3-Methyladipic acid

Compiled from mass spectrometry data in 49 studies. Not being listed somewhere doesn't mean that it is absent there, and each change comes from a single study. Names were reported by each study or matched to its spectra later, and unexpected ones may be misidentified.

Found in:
• blood plasma (Homo sapiens) | 9 studies
• feces (Homo sapiens) | 5 studies
• blood serum (Homo sapiens) | 3 studies
• urine (Homo sapiens) | 3 studies
• blood plasma (Mus musculus) | 3 studies
• feces (Mus musculus) | 3 studies
• blood serum (Canis lupus familiaris) | 2 studies
• cecal contents (Mus musculus) | 2 studies
• whole animal (Aphaenogaster picea) | 1 study
• uterine fluid (Bos taurus) | 1 study
• whole larva (Danio rerio) | 1 study
• head (Drosophila melanogaster) | 1 study
• cultured cells (Fusobacterium nucleatum) | 1 study
• keratinocytes (Homo sapiens) | 1 study
• pancreatic cyst fluid (Homo sapiens) | 1 study
• fibroblasts (Homo sapiens) | 1 study
• blood serum (Homo sapiens with Plasmodium falciparum) | 1 study
• intestinal lumen (Homo sapiens) | 1 study
• stool (Homo sapiens) | 1 study
• thyroid (Homo sapiens) | 1 study
• IMR-90 cells (Homo sapiens) | 1 study
• induced pluripotent stem cells (Mus musculus) | 1 study
• embryonic stem cells (Mus musculus) | 1 study
• CD8+ T cells (Mus musculus) | 1 study
• blood serum (Mus musculus) | 1 study
• blood plasma (Mus musculus with Plasmodium chabaudi) | 1 study
• hippocampus (Mus musculus) | 1 study
• hypothalamus (Mus musculus) | 1 study
• medulla (Mus musculus) | 1 study
• midbrain (Mus musculus) | 1 study
• olfactory bulb (Mus musculus) | 1 study
• pons (Mus musculus) | 1 study
• thalamus (Mus musculus) | 1 study
• basal ganglia (Mus musculus) | 1 study
• liver (Mus musculus) | 1 study
• feces (Mus musculus with Limosilactobacillus reuteri) | 1 study
• extensor digitorum longus muscle (Mus musculus) | 1 study
• soleus muscle (Mus musculus) | 1 study
• rumen fluid (Ovis aries) | 1 study
• brain (Rattus norvegicus) | 1 study
• urine (Rattus norvegicus) | 1 study
• blood plasma (Rattus norvegicus) | 1 study
• stromatolite mat (microbial community) | 1 study
• feces (microbial community with Homo sapiens) | 1 study

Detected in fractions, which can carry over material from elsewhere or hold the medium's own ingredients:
• reactor water, culture medium (microbial community) | 1 study

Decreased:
• anaerobic liquid cultures of Eggerthella lenta (cells and medium); 48 h vs 6 h of growth in BHI-R medium: 2.3× (n=3)
• anaerobic liquid cultures of Eggerthella lenta (cells and medium); 48 h vs 6 h of growth in CHG-R medium: 2.6× (n=3)
• anaerobic liquid cultures of Fusobacterium nucleatum (cells and medium); 48 h vs 6 h of growth in CHG medium: 1.6× (n=3)
• stool of healthy adult volunteers; exclusive enteral nutrition diet vs omnivore diet: 2.3× (n=10)
• feces of infants and young children; age 2 months vs birth: 2.2× (n=40)
• liver of adult male C57BL/6J mice; CSF1-Fc vs saline, both fed: 2.4× (n=4)
• liver of adult male C57BL/6J mice; CSF1-Fc vs saline, both after 24 h fast: 2.1× (n=4)